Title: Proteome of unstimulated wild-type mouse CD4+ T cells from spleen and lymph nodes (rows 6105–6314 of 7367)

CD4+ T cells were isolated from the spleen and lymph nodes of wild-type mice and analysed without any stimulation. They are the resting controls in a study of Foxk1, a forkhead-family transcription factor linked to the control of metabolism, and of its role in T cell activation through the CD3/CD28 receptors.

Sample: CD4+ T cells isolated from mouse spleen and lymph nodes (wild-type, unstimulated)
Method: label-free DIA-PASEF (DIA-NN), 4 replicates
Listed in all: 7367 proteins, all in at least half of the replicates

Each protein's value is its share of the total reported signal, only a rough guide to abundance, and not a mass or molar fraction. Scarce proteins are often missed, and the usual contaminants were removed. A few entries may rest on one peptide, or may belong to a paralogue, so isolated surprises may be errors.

{"rank": 6105, "gene_name": "Enoph1", "protein": "Enolase-phosphatase E1", "share (ppm)": 12, "detected_in": "4/4"}
{"rank": 6106, "gene_name": "B4galt5", "protein": "Beta-1,4-galactosyltransferase 5", "share (ppm)": 12, "detected_in": "3/4"}
{"rank": 6107, "gene_name": "Wdfy2", "protein": "WD repeat and FYVE domain-containing protein 2", "share (ppm)": 12, "detected_in": "4/4"}
{"rank": 6108, "gene_name": "Tubb3", "protein": "Tubulin beta-3 chain", "share (ppm)": 12, "detected_in": "4/4"}
{"rank": 6109, "gene_name": "Suv39h2", "protein": "Histone-lysine N-methyltransferase SUV39H2", "share (ppm)": 12, "detected_in": "4/4"}
{"rank": 6110, "gene_name": "Upf3a", "protein": "UPF3 regulator of nonsense transcripts homolog A (Yeast)", "share (ppm)": 12, "detected_in": "4/4"}
{"rank": 6111, "gene_name": "Mapk7", "protein": "Mitogen-activated protein kinase 7", "share (ppm)": 12, "detected_in": "4/4"}
{"rank": 6112, "gene_name": "Vps37b", "protein": "Vacuolar protein sorting-associated protein 37B", "share (ppm)": 12, "detected_in": "4/4"}
{"rank": 6113, "gene_name": "Tsen34", "protein": "tRNA-splicing endonuclease subunit Sen34", "share (ppm)": 12, "detected_in": "4/4"}
{"rank": 6114, "gene_name": "Mknk1", "protein": "MAP kinase-interacting serine/threonine-protein kinase 1", "share (ppm)": 12, "detected_in": "4/4"}
{"rank": 6115, "gene_name": "Ice1", "protein": "Little elongation complex subunit 1", "share (ppm)": 12, "detected_in": "4/4"}
{"rank": 6116, "gene_name": "4931406C07Rik", "protein": "RIKEN cDNA 4931406C07 gene", "share (ppm)": 12, "detected_in": "4/4"}
{"rank": 6117, "gene_name": "Nhlrc3", "protein": "NHL repeat-containing protein 3", "share (ppm)": 12, "detected_in": "4/4"}
{"rank": 6118, "gene_name": "Pros1", "protein": "Vitamin K-dependent protein S", "share (ppm)": 12, "detected_in": "4/4"}
{"rank": 6119, "gene_name": "Fam210b", "protein": "Protein FAM210B, mitochondrial", "share (ppm)": 12, "detected_in": "4/4"}
{"rank": 6120, "gene_name": "Atg4b", "protein": "Cysteine protease", "share (ppm)": 12, "detected_in": "4/4"}
{"rank": 6121, "gene_name": "Myoz3", "protein": "Myozenin-3", "share (ppm)": 12, "detected_in": "2/4"}
{"rank": 6122, "gene_name": "Zcchc10", "protein": "Zinc finger CCHC domain-containing protein 10", "share (ppm)": 12, "detected_in": "4/4"}
{"rank": 6123, "gene_name": "Tmem205", "protein": "Transmembrane protein 205", "share (ppm)": 12, "detected_in": "4/4"}
{"rank": 6124, "gene_name": "Snapc5", "protein": "snRNA-activating protein complex subunit 5", "share (ppm)": 12, "detected_in": "3/4"}
{"rank": 6125, "gene_name": "Ctsg", "protein": "Cathepsin G", "share (ppm)": 12, "detected_in": "4/4"}
{"rank": 6126, "gene_name": "Rbms1", "protein": "RNA-binding motif, single-stranded-interacting protein 1", "share (ppm)": 12, "detected_in": "4/4"}
{"rank": 6127, "gene_name": "Thap4", "protein": "Peroxynitrite isomerase THAP4", "share (ppm)": 12, "detected_in": "4/4"}
{"rank": 6128, "gene_name": "Homer1", "protein": "Homer protein homolog 1", "share (ppm)": 12, "detected_in": "3/4"}
{"rank": 6129, "gene_name": "Trim59", "protein": "Tripartite motif-containing protein 59", "share (ppm)": 12, "detected_in": "4/4"}
{"rank": 6130, "gene_name": "Gda", "protein": "Guanine deaminase", "share (ppm)": 12, "detected_in": "4/4"}
{"rank": 6131, "gene_name": "Fbxo46", "protein": "F-box only protein 46", "share (ppm)": 12, "detected_in": "4/4"}
{"rank": 6132, "gene_name": "Abl2", "protein": "Tyrosine-protein kinase ABL2", "share (ppm)": 12, "detected_in": "4/4"}
{"rank": 6133, "gene_name": "Htr2a", "protein": "5-hydroxytryptamine receptor 2A", "share (ppm)": 12, "detected_in": "4/4"}
{"rank": 6134, "gene_name": "Ccdc28a", "protein": "Coiled-coil domain-containing 28A", "share (ppm)": 12, "detected_in": "4/4"}
{"rank": 6135, "gene_name": "Wasl", "protein": "Actin nucleation-promoting factor WASL", "share (ppm)": 12, "detected_in": "4/4"}
{"rank": 6136, "gene_name": "Ipo13", "protein": "Importin-13", "share (ppm)": 12, "detected_in": "4/4"}
{"rank": 6137, "gene_name": "Ankrd28", "protein": "Serine/threonine-protein phosphatase 6 regulatory ankyrin repeat subunit A", "share (ppm)": 12, "detected_in": "4/4"}
{"rank": 6138, "gene_name": "Tnn", "protein": "Tenascin-N", "share (ppm)": 12, "detected_in": "2/4"}
{"rank": 6139, "gene_name": "Brca1", "protein": "Breast cancer type 1 susceptibility protein homolog", "share (ppm)": 12, "detected_in": "2/4"}
{"rank": 6140, "gene_name": "B3galt4", "protein": "Beta-1,3-galactosyltransferase 4", "share (ppm)": 12, "detected_in": "4/4"}
{"rank": 6141, "gene_name": "Usp28", "protein": "Ubiquitin carboxyl-terminal hydrolase 28", "share (ppm)": 12, "detected_in": "4/4"}
{"rank": 6142, "gene_name": "Ighv10-1", "protein": "Immunoglobulin heavy variable 10-1", "share (ppm)": 12, "detected_in": "4/4"}
{"rank": 6143, "gene_name": "Dnase2", "protein": "Deoxyribonuclease-2-alpha", "share (ppm)": 12, "detected_in": "4/4"}
{"rank": 6144, "gene_name": "Gga3", "protein": "ADP-ribosylation factor-binding protein GGA3", "share (ppm)": 12, "detected_in": "4/4"}
{"rank": 6145, "gene_name": "Mtrfr", "protein": "Mitochondrial translation release factor in rescue", "share (ppm)": 12, "detected_in": "3/4"}
{"rank": 6146, "gene_name": "Hmcn2", "protein": "Hemicentin-2", "share (ppm)": 12, "detected_in": "3/4"}
{"rank": 6147, "gene_name": "8030462N17Rik", "protein": "RIKEN cDNA 8030462N17 gene", "share (ppm)": 12, "detected_in": "4/4"}
{"rank": 6148, "gene_name": "Camlg", "protein": "Guided entry of tail-anchored proteins factor CAMLG", "share (ppm)": 12, "detected_in": "4/4"}
{"rank": 6149, "gene_name": "Smg5", "protein": "Nonsense-mediated mRNA decay factor SMG5", "share (ppm)": 12, "detected_in": "4/4"}
{"rank": 6150, "gene_name": "Mib2", "protein": "E3 ubiquitin-protein ligase MIB2", "share (ppm)": 12, "detected_in": "4/4"}
{"rank": 6151, "gene_name": "Zmat3", "protein": "Zinc finger matrin-type protein 3", "share (ppm)": 12, "detected_in": "4/4"}
{"rank": 6152, "gene_name": "Chek2", "protein": "Serine/threonine-protein kinase Chk2", "share (ppm)": 12, "detected_in": "4/4"}
{"rank": 6153, "gene_name": "Fads2", "protein": "Acyl-CoA 6-desaturase", "share (ppm)": 12, "detected_in": "4/4"}
{"rank": 6154, "gene_name": "Pigb", "protein": "GPI alpha-1,2-mannosyltransferase 3", "share (ppm)": 12, "detected_in": "4/4"}
{"rank": 6155, "gene_name": "Egfl7", "protein": "Epidermal growth factor-like protein 7", "share (ppm)": 12, "detected_in": "4/4"}
{"rank": 6156, "gene_name": "Trbv31", "protein": "T cell receptor beta, variable 31", "share (ppm)": 12, "detected_in": "4/4"}
{"rank": 6157, "gene_name": "Ighv4-1", "protein": "Immunoglobulin heavy variable 4-1", "share (ppm)": 12, "detected_in": "4/4"}
{"rank": 6158, "gene_name": "Samsn1", "protein": "SAM domain-containing protein SAMSN-1", "share (ppm)": 12, "detected_in": "4/4"}
{"rank": 6159, "gene_name": "Bin3", "protein": "Bridging integrator 3", "share (ppm)": 12, "detected_in": "4/4"}
{"rank": 6160, "gene_name": "Parvb", "protein": "Beta-parvin", "share (ppm)": 12, "detected_in": "3/4"}
{"rank": 6161, "gene_name": "Fam151a", "protein": "Protein FAM151A", "share (ppm)": 12, "detected_in": "3/4"}
{"rank": 6162, "gene_name": "Zscan25", "protein": "Zinc finger and SCAN domain-containing 25", "share (ppm)": 12, "detected_in": "4/4"}
{"rank": 6163, "gene_name": "Stam2", "protein": "Signal transducing adapter molecule 2", "share (ppm)": 12, "detected_in": "3/4"}
{"rank": 6164, "gene_name": "Ldlrap1", "protein": "Low density lipoprotein receptor adapter protein 1", "share (ppm)": 12, "detected_in": "4/4"}
{"rank": 6165, "gene_name": "Peds1", "protein": "Plasmanylethanolamine desaturase 1", "share (ppm)": 12, "detected_in": "4/4"}
{"rank": 6166, "gene_name": "Tmem263", "protein": "Transmembrane protein 263", "share (ppm)": 12, "detected_in": "4/4"}
{"rank": 6167, "gene_name": "Tmem208", "protein": "Transmembrane protein 208", "share (ppm)": 12, "detected_in": "4/4"}
{"rank": 6168, "gene_name": "Map3k1", "protein": "Mitogen-activated protein kinase kinase kinase 1", "share (ppm)": 12, "detected_in": "4/4"}
{"rank": 6169, "gene_name": "Mbd4", "protein": "Methyl-CpG-binding domain protein 4", "share (ppm)": 12, "detected_in": "2/4"}
{"rank": 6170, "gene_name": "Aldh5a1", "protein": "Succinate-semialdehyde dehydrogenase, mitochondrial", "share (ppm)": 12, "detected_in": "4/4"}
{"rank": 6171, "gene_name": "Vps13d", "protein": "Vacuolar protein sorting 13D", "share (ppm)": 12, "detected_in": "4/4"}
{"rank": 6172, "gene_name": "Ca3", "protein": "Carbonic anhydrase 3", "share (ppm)": 12, "detected_in": "4/4"}
{"rank": 6173, "gene_name": "Rcn3", "protein": "Reticulocalbin-3", "share (ppm)": 12, "detected_in": "3/4"}
{"rank": 6174, "gene_name": "Scamp1", "protein": "Secretory carrier-associated membrane protein 1", "share (ppm)": 12, "detected_in": "4/4"}
{"rank": 6175, "gene_name": "Znrf2", "protein": "E3 ubiquitin-protein ligase ZNRF2", "share (ppm)": 12, "detected_in": "3/4"}
{"rank": 6176, "gene_name": "Prg3", "protein": "Proteoglycan 3", "share (ppm)": 12, "detected_in": "4/4"}
{"rank": 6177, "gene_name": "Zfp217", "protein": "Zinc finger protein 217", "share (ppm)": 12, "detected_in": "4/4"}
{"rank": 6178, "gene_name": "Naa20", "protein": "N-alpha-acetyltransferase 20", "share (ppm)": 12, "detected_in": "3/4"}
{"rank": 6179, "gene_name": "Txnrd3", "protein": "Thioredoxin reductase 3", "share (ppm)": 12, "detected_in": "4/4"}
{"rank": 6180, "gene_name": "Ankrd27", "protein": "Ankyrin repeat domain-containing protein 27", "share (ppm)": 12, "detected_in": "4/4"}
{"rank": 6181, "gene_name": "Cdca8", "protein": "Borealin", "share (ppm)": 12, "detected_in": "3/4"}
{"rank": 6182, "gene_name": "Q8K207", "protein": "Uncharacterized protein C1orf21 homolog", "share (ppm)": 12, "detected_in": "3/4"}
{"rank": 6183, "gene_name": "Igkv10-96", "protein": "Immunoglobulin kappa variable 10-96", "share (ppm)": 12, "detected_in": "3/4"}
{"rank": 6184, "gene_name": "Gpn2", "protein": "GPN-loop GTPase 2", "share (ppm)": 12, "detected_in": "3/4"}
{"rank": 6185, "gene_name": "Urgcp", "protein": "Up-regulator of cell proliferation", "share (ppm)": 12, "detected_in": "3/4"}
{"rank": 6186, "gene_name": "Alpl", "protein": "Alkaline phosphatase, tissue-nonspecific isozyme", "share (ppm)": 12, "detected_in": "4/4"}
{"rank": 6187, "gene_name": "Plxnb2", "protein": "Plexin-B2", "share (ppm)": 12, "detected_in": "4/4"}
{"rank": 6188, "gene_name": "Lmo4", "protein": "LIM domain transcription factor LMO4", "share (ppm)": 12, "detected_in": "4/4"}
{"rank": 6189, "gene_name": "Impact", "protein": "Protein IMPACT", "share (ppm)": 12, "detected_in": "4/4"}
{"rank": 6190, "gene_name": "Lrrc14", "protein": "Leucine-rich repeat-containing protein 14", "share (ppm)": 12, "detected_in": "4/4"}
{"rank": 6191, "gene_name": "Ikzf5", "protein": "Zinc finger protein Pegasus", "share (ppm)": 12, "detected_in": "2/4"}
{"rank": 6192, "gene_name": "Crlf2", "protein": "Cytokine receptor-like factor 2", "share (ppm)": 12, "detected_in": "4/4"}
{"rank": 6193, "gene_name": "Hjurp", "protein": "Holliday junction recognition protein", "share (ppm)": 12, "detected_in": "3/4"}
{"rank": 6194, "gene_name": "Tmcc1", "protein": "Transmembrane and coiled-coil domains protein 1", "share (ppm)": 12, "detected_in": "3/4"}
{"rank": 6195, "gene_name": "Sla", "protein": "Src-like-adapter", "share (ppm)": 12, "detected_in": "4/4"}
{"rank": 6196, "gene_name": "Sdhaf2", "protein": "Succinate dehydrogenase assembly factor 2, mitochondrial", "share (ppm)": 12, "detected_in": "3/4"}
{"rank": 6197, "gene_name": "Nlrc5", "protein": "Protein NLRC5", "share (ppm)": 12, "detected_in": "4/4"}
{"rank": 6198, "gene_name": "Afg1l", "protein": "AFG1-like ATPase", "share (ppm)": 12, "detected_in": "4/4"}
{"rank": 6199, "gene_name": "Tgif2", "protein": "Homeobox protein TGIF2", "share (ppm)": 12, "detected_in": "3/4"}
{"rank": 6200, "gene_name": "Srp19", "protein": "Signal recognition particle 19 kDa protein", "share (ppm)": 12, "detected_in": "4/4"}
{"rank": 6201, "gene_name": "Notch2", "protein": "Neurogenic locus notch homolog protein 2", "share (ppm)": 12, "detected_in": "4/4"}
{"rank": 6202, "gene_name": "Tiam1", "protein": "Rho guanine nucleotide exchange factor TIAM1", "share (ppm)": 12, "detected_in": "4/4"}
{"rank": 6203, "gene_name": "Usp22", "protein": "Ubiquitin carboxyl-terminal hydrolase 22", "share (ppm)": 12, "detected_in": "3/4"}
{"rank": 6204, "gene_name": "Traf3ip2", "protein": "E3 ubiquitin ligase TRAF3IP2", "share (ppm)": 12, "detected_in": "4/4"}
{"rank": 6205, "gene_name": "Rai14", "protein": "Ankycorbin", "share (ppm)": 12, "detected_in": "4/4"}
{"rank": 6206, "gene_name": "Ralgapa1", "protein": "Ral GTPase-activating protein subunit alpha-1", "share (ppm)": 12, "detected_in": "4/4"}
{"rank": 6207, "gene_name": "Rfx7", "protein": "DNA-binding protein RFX7", "share (ppm)": 12, "detected_in": "4/4"}
{"rank": 6208, "gene_name": "Ulk1", "protein": "Serine/threonine-protein kinase ULK1", "share (ppm)": 12, "detected_in": "4/4"}
{"rank": 6209, "gene_name": "Asxl2", "protein": "Putative Polycomb group protein ASXL2", "share (ppm)": 12, "detected_in": "4/4"}
{"rank": 6210, "gene_name": "Ms4a6b", "protein": "Membrane-spanning 4-domains subfamily A member 6B", "share (ppm)": 11, "detected_in": "4/4"}
{"rank": 6211, "gene_name": "Dysf", "protein": "Dysferlin", "share (ppm)": 11, "detected_in": "4/4"}
{"rank": 6212, "gene_name": "Tsen54", "protein": "tRNA-splicing endonuclease subunit Sen54", "share (ppm)": 11, "detected_in": "4/4"}
{"rank": 6213, "gene_name": "Hrc", "protein": "Histidine-rich calcium-binding protein", "share (ppm)": 11, "detected_in": "3/4"}
{"rank": 6214, "gene_name": "Zdhhc6", "protein": "Palmitoyltransferase ZDHHC6", "share (ppm)": 11, "detected_in": "4/4"}
{"rank": 6215, "gene_name": "Bnip3l", "protein": "BCL2/adenovirus E1B 19 kDa protein-interacting protein 3-like", "share (ppm)": 11, "detected_in": "3/4"}
{"rank": 6216, "gene_name": "Ints15", "protein": "Integrator complex subunit 15", "share (ppm)": 11, "detected_in": "4/4"}
{"rank": 6217, "gene_name": "Zfp808", "protein": "Zinc finger protein 808", "share (ppm)": 11, "detected_in": "4/4"}
{"rank": 6218, "gene_name": "Braf", "protein": "Serine/threonine-protein kinase B-raf", "share (ppm)": 11, "detected_in": "4/4"}
{"rank": 6219, "gene_name": "Zbtb17", "protein": "Zinc finger and BTB domain-containing protein 17", "share (ppm)": 11, "detected_in": "4/4"}
{"rank": 6220, "gene_name": "Cybb", "protein": "NADPH oxidase 2", "share (ppm)": 11, "detected_in": "4/4"}
{"rank": 6221, "gene_name": "Ngrn", "protein": "Neugrin", "share (ppm)": 11, "detected_in": "3/4"}
{"rank": 6222, "gene_name": "Q5XFZ0", "protein": "UPF0711 protein C18orf21 homolog", "share (ppm)": 11, "detected_in": "4/4"}
{"rank": 6223, "gene_name": "Ltbp1", "protein": "Latent-transforming growth factor beta-binding protein 1", "share (ppm)": 11, "detected_in": "4/4"}
{"rank": 6224, "gene_name": "Filip1l", "protein": "Filamin A-interacting protein 1-like", "share (ppm)": 11, "detected_in": "4/4"}
{"rank": 6225, "gene_name": "Zfyve16", "protein": "Zinc finger FYVE domain-containing protein 16", "share (ppm)": 11, "detected_in": "4/4"}
{"rank": 6226, "gene_name": "Pakap", "protein": "PALM2-AKAP2 fusion protein", "share (ppm)": 11, "detected_in": "4/4"}
{"rank": 6227, "gene_name": "Ugt1a7", "protein": "UDP-glucuronosyltransferase 1A7", "share (ppm)": 11, "detected_in": "4/4"}
{"rank": 6228, "gene_name": "Parp12", "protein": "Protein mono-ADP-ribosyltransferase PARP12", "share (ppm)": 11, "detected_in": "4/4"}
{"rank": 6229, "gene_name": "Slc37a2", "protein": "Glucose-6-phosphate exchanger SLC37A2", "share (ppm)": 11, "detected_in": "3/4"}
{"rank": 6230, "gene_name": "Eme2", "protein": "Structure-specific endonuclease subunit EME2", "share (ppm)": 11, "detected_in": "4/4"}
{"rank": 6231, "gene_name": "Zdhhc21", "protein": "Palmitoyltransferase ZDHHC21", "share (ppm)": 11, "detected_in": "4/4"}
{"rank": 6232, "gene_name": "Inppl1", "protein": "Phosphatidylinositol 3,4,5-trisphosphate 5-phosphatase 2", "share (ppm)": 11, "detected_in": "4/4"}
{"rank": 6233, "gene_name": "Antkmt", "protein": "Adenine nucleotide translocase lysine N-methyltransferase", "share (ppm)": 11, "detected_in": "3/4"}
{"rank": 6234, "gene_name": "Irf6", "protein": "Interferon regulatory factor 6", "share (ppm)": 11, "detected_in": "3/4"}
{"rank": 6235, "gene_name": "Cep63", "protein": "Centrosomal protein of 63 kDa", "share (ppm)": 11, "detected_in": "4/4"}
{"rank": 6236, "gene_name": "Akap1", "protein": "A-kinase anchor protein 1, mitochondrial", "share (ppm)": 11, "detected_in": "4/4"}
{"rank": 6237, "gene_name": "Setd5", "protein": "Histone-lysine N-methyltransferase SETD5", "share (ppm)": 11, "detected_in": "4/4"}
{"rank": 6238, "gene_name": "Btk", "protein": "Tyrosine-protein kinase BTK", "share (ppm)": 11, "detected_in": "4/4"}
{"rank": 6239, "gene_name": "Aen", "protein": "Apoptosis-enhancing nuclease", "share (ppm)": 11, "detected_in": "4/4"}
{"rank": 6240, "gene_name": "Pex1", "protein": "Peroxisomal ATPase PEX1", "share (ppm)": 11, "detected_in": "4/4"}
{"rank": 6241, "gene_name": "Lamtor3", "protein": "Ragulator complex protein LAMTOR3", "share (ppm)": 11, "detected_in": "4/4"}
{"rank": 6242, "gene_name": "Ankrd10", "protein": "Ankyrin repeat domain-containing protein 10", "share (ppm)": 11, "detected_in": "4/4"}
{"rank": 6243, "gene_name": "Golga1", "protein": "Golgin subfamily A member 1", "share (ppm)": 11, "detected_in": "4/4"}
{"rank": 6244, "gene_name": "B4gat1", "protein": "Beta-1,4-glucuronyltransferase 1", "share (ppm)": 11, "detected_in": "3/4"}
{"rank": 6245, "gene_name": "Mfsd1", "protein": "Lysosomal dipeptide transporter MFSD1", "share (ppm)": 11, "detected_in": "4/4"}
{"rank": 6246, "gene_name": "Pi4k2a", "protein": "Phosphatidylinositol 4-kinase type 2-alpha", "share (ppm)": 11, "detected_in": "4/4"}
{"rank": 6247, "gene_name": "Ubr3", "protein": "E3 ubiquitin-protein ligase UBR3", "share (ppm)": 11, "detected_in": "3/4"}
{"rank": 6248, "gene_name": "Dennd6a", "protein": "Protein DENND6A", "share (ppm)": 11, "detected_in": "4/4"}
{"rank": 6249, "gene_name": "Arhgap31", "protein": "Rho GTPase-activating protein 31", "share (ppm)": 11, "detected_in": "4/4"}
{"rank": 6250, "gene_name": "Dus1l", "protein": "tRNA-dihydrouridine(16/17) synthase [NAD(P)(+)]-like", "share (ppm)": 11, "detected_in": "4/4"}
{"rank": 6251, "gene_name": "Inip", "protein": "SOSS complex subunit C", "share (ppm)": 11, "detected_in": "4/4"}
{"rank": 6252, "gene_name": "Dohh", "protein": "Deoxyhypusine hydroxylase", "share (ppm)": 11, "detected_in": "3/4"}
{"rank": 6253, "gene_name": "Pygl", "protein": "Glycogen phosphorylase, liver form", "share (ppm)": 11, "detected_in": "4/4"}
{"rank": 6254, "gene_name": "Cenpn", "protein": "Centromere protein N", "share (ppm)": 11, "detected_in": "3/4"}
{"rank": 6255, "gene_name": "Gdap2", "protein": "Ganglioside-induced differentiation-associated protein 2", "share (ppm)": 11, "detected_in": "3/4"}
{"rank": 6256, "gene_name": "Slc40a1", "protein": "Ferroportin", "share (ppm)": 11, "detected_in": "3/4"}
{"rank": 6257, "gene_name": "Abtb3", "protein": "Ankyrin repeat- and BTB/POZ domain-containing protein 3", "share (ppm)": 11, "detected_in": "3/4"}
{"rank": 6258, "gene_name": "Zfyve1", "protein": "Zinc finger FYVE domain-containing protein 1", "share (ppm)": 11, "detected_in": "4/4"}
{"rank": 6259, "gene_name": "Grsf1", "protein": "G-rich sequence factor 1", "share (ppm)": 11, "detected_in": "3/4"}
{"rank": 6260, "gene_name": "Recql5", "protein": "ATP-dependent DNA helicase Q5", "share (ppm)": 11, "detected_in": "4/4"}
{"rank": 6261, "gene_name": "Tmc5", "protein": "Transmembrane channel-like protein 5", "share (ppm)": 11, "detected_in": "3/4"}
{"rank": 6262, "gene_name": "Cmtr2", "protein": "Cap-specific mRNA (nucleoside-2'-O-)-methyltransferase 2", "share (ppm)": 11, "detected_in": "3/4"}
{"rank": 6263, "gene_name": "Pmm1", "protein": "Phosphomannomutase 1", "share (ppm)": 11, "detected_in": "4/4"}
{"rank": 6264, "gene_name": "Desi1", "protein": "Desumoylating isopeptidase 1", "share (ppm)": 11, "detected_in": "3/4"}
{"rank": 6265, "gene_name": "Sgk3", "protein": "Serine/threonine-protein kinase Sgk3", "share (ppm)": 11, "detected_in": "4/4"}
{"rank": 6266, "gene_name": "Fchsd1", "protein": "F-BAR and double SH3 domains protein 1", "share (ppm)": 11, "detected_in": "4/4"}
{"rank": 6267, "gene_name": "Matk", "protein": "Megakaryocyte-associated tyrosine-protein kinase", "share (ppm)": 11, "detected_in": "4/4"}
{"rank": 6268, "gene_name": "Vnn1", "protein": "Pantetheinase", "share (ppm)": 11, "detected_in": "3/4"}
{"rank": 6269, "gene_name": "Abcg2", "protein": "Broad substrate specificity ATP-binding cassette transporter ABCG2", "share (ppm)": 11, "detected_in": "4/4"}
{"rank": 6270, "gene_name": "Hirip3", "protein": "HIRA-interacting protein 3", "share (ppm)": 11, "detected_in": "4/4"}
{"rank": 6271, "gene_name": "Usp42", "protein": "Ubiquitin carboxyl-terminal hydrolase 42", "share (ppm)": 11, "detected_in": "4/4"}
{"rank": 6272, "gene_name": "Dsn1", "protein": "Kinetochore-associated protein DSN1 homolog", "share (ppm)": 11, "detected_in": "4/4"}
{"rank": 6273, "gene_name": "Rbm12b2", "protein": "RNA-binding protein 12B-B", "share (ppm)": 11, "detected_in": "4/4"}
{"rank": 6274, "gene_name": "Slc44a1", "protein": "Choline transporter-like protein 1", "share (ppm)": 11, "detected_in": "4/4"}
{"rank": 6275, "gene_name": "Coq8a", "protein": "Atypical kinase COQ8A, mitochondrial", "share (ppm)": 11, "detected_in": "4/4"}
{"rank": 6276, "gene_name": "Zfyve26", "protein": "Zinc finger FYVE domain-containing protein 26", "share (ppm)": 11, "detected_in": "4/4"}
{"rank": 6277, "gene_name": "Gpr68", "protein": "G-protein coupled receptor 68", "share (ppm)": 11, "detected_in": "3/4"}
{"rank": 6278, "gene_name": "Usp12", "protein": "Ubiquitin carboxyl-terminal hydrolase 12", "share (ppm)": 11, "detected_in": "4/4"}
{"rank": 6279, "gene_name": "Zkscan1", "protein": "Zinc finger protein with KRAB and SCAN domains 1", "share (ppm)": 11, "detected_in": "3/4"}
{"rank": 6280, "gene_name": "Tsen2", "protein": "tRNA-splicing endonuclease subunit Sen2", "share (ppm)": 11, "detected_in": "4/4"}
{"rank": 6281, "gene_name": "Qsox2", "protein": "Sulfhydryl oxidase 2", "share (ppm)": 11, "detected_in": "4/4"}
{"rank": 6282, "gene_name": "Vma12", "protein": "Vacuolar ATPase assembly protein VMA12", "share (ppm)": 11, "detected_in": "4/4"}
{"rank": 6283, "gene_name": "Camp", "protein": "Cathelicidin antimicrobial peptide", "share (ppm)": 11, "detected_in": "4/4"}
{"rank": 6284, "gene_name": "Znf318", "protein": "Zinc finger protein 318", "share (ppm)": 11, "detected_in": "4/4"}
{"rank": 6285, "gene_name": "Flcn", "protein": "Folliculin", "share (ppm)": 11, "detected_in": "4/4"}
{"rank": 6286, "gene_name": "Taf1a", "protein": "TATA box-binding protein-associated factor RNA polymerase I subunit A", "share (ppm)": 11, "detected_in": "3/4"}
{"rank": 6287, "gene_name": "Acvrl1", "protein": "Activin receptor type-1-like", "share (ppm)": 11, "detected_in": "3/4"}
{"rank": 6288, "gene_name": "Ccpg1", "protein": "Cell cycle progression protein 1", "share (ppm)": 11, "detected_in": "4/4"}
{"rank": 6289, "gene_name": "Med19", "protein": "Mediator of RNA polymerase II transcription subunit 19", "share (ppm)": 11, "detected_in": "4/4"}
{"rank": 6290, "gene_name": "Reep4", "protein": "Receptor expression-enhancing protein 4", "share (ppm)": 11, "detected_in": "2/4"}
{"rank": 6291, "gene_name": "Fitm2", "protein": "Acyl-coenzyme A diphosphatase FITM2", "share (ppm)": 11, "detected_in": "4/4"}
{"rank": 6292, "gene_name": "Taok2", "protein": "Serine/threonine-protein kinase TAO2", "share (ppm)": 11, "detected_in": "4/4"}
{"rank": 6293, "gene_name": "Atrip", "protein": "ATR-interacting protein", "share (ppm)": 11, "detected_in": "4/4"}
{"rank": 6294, "gene_name": "Hps5", "protein": "BLOC-2 complex member HPS5", "share (ppm)": 11, "detected_in": "4/4"}
{"rank": 6295, "gene_name": "Kif22", "protein": "Kinesin-like protein KIF22", "share (ppm)": 11, "detected_in": "4/4"}
{"rank": 6296, "gene_name": "Cep68", "protein": "Centrosomal protein of 68 kDa", "share (ppm)": 11, "detected_in": "4/4"}
{"rank": 6297, "gene_name": "Dhrs11", "protein": "Dehydrogenase/reductase SDR family member 11", "share (ppm)": 11, "detected_in": "3/4"}
{"rank": 6298, "gene_name": "Cradd", "protein": "Death domain-containing protein CRADD", "share (ppm)": 11, "detected_in": "4/4"}
{"rank": 6299, "gene_name": "Orc5", "protein": "Origin recognition complex subunit 5", "share (ppm)": 11, "detected_in": "4/4"}
{"rank": 6300, "gene_name": "Cep76", "protein": "Centrosomal protein of 76 kDa", "share (ppm)": 11, "detected_in": "4/4"}
{"rank": 6301, "gene_name": "St6gal1", "protein": "Beta-galactoside alpha-2,6-sialyltransferase 1", "share (ppm)": 11, "detected_in": "4/4"}
{"rank": 6302, "gene_name": "Znf653", "protein": "Zinc finger protein 653", "share (ppm)": 11, "detected_in": "4/4"}
{"rank": 6303, "gene_name": "Slc35c1", "protein": "GDP-fucose transporter 1", "share (ppm)": 11, "detected_in": "4/4"}
{"rank": 6304, "gene_name": "Sfn", "protein": "14-3-3 protein sigma", "share (ppm)": 11, "detected_in": "4/4"}
{"rank": 6305, "gene_name": "Ncf4", "protein": "Neutrophil cytosol factor 4", "share (ppm)": 11, "detected_in": "4/4"}
{"rank": 6306, "gene_name": "Rab2b", "protein": "Ras-related protein Rab-2B", "share (ppm)": 11, "detected_in": "4/4"}
{"rank": 6307, "gene_name": "Tbc1d25", "protein": "TBC1 domain family member 25", "share (ppm)": 11, "detected_in": "4/4"}
{"rank": 6308, "gene_name": "Aff4", "protein": "AF4/FMR2 family member 4", "share (ppm)": 11, "detected_in": "4/4"}
{"rank": 6309, "gene_name": "Ppp1r13b", "protein": "Apoptosis-stimulating of p53 protein 1", "share (ppm)": 11, "detected_in": "4/4"}
{"rank": 6310, "gene_name": "Extl3", "protein": "Exostosin-like 3", "share (ppm)": 11, "detected_in": "4/4"}
{"rank": 6311, "gene_name": "Itgax", "protein": "Integrin alpha-X", "share (ppm)": 11, "detected_in": "3/4"}
{"rank": 6312, "gene_name": "Ankrd11", "protein": "Ankyrin repeat domain-containing protein 11", "share (ppm)": 11, "detected_in": "4/4"}
{"rank": 6313, "gene_name": "Taf1c", "protein": "TATA box-binding protein-associated factor RNA polymerase I subunit C", "share (ppm)": 11, "detected_in": "4/4"}
{"rank": 6314, "gene_name": "Gpam", "protein": "Glycerol-3-phosphate acyltransferase 1, mitochondrial", "share (ppm)": 11, "detected_in": "4/4"}